== PMEI11 (Pectinesterase inhibitor 11) in Arabidopsis thaliana ==

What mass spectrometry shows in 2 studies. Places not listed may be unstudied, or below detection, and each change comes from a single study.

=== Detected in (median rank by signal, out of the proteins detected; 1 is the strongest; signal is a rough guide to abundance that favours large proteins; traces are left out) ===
• whole plant; rank 6600 of 10000 (1 study)

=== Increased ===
• pNHP1 line vs wild type — leaves of 28-day-old Arabidopsis thaliana plants — 3.7x (n=3)
• pNHP2 line vs wild type — leaves of 28-day-old Arabidopsis thaliana plants — 3.5x (n=3)